== Stathmin (STMN1) in Cavia porcellus ==

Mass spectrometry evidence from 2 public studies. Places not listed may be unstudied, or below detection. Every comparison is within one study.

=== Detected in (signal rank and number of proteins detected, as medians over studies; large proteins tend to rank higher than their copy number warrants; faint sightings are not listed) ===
* retina: #760 of 6600 (1 study)
* sclera: #1000 of 6100 (1 study)
* choroid: #1400 of 6700 (1 study)
* cochlea: #790 of 1300 (1 study)